**ROHU_017679 (Thioredoxin domain-containing 5), Labeo rohita**

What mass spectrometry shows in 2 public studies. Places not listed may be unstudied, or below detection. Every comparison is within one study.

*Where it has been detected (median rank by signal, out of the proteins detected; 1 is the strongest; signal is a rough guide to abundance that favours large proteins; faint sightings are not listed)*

• intestine — no. 280 of 2000 (1 study)
• kidney — no. 210 of 820 (1 study)
• kidney (Labeo rohita with Edwardsiella tarda) — no. 390 of 660 (1 study)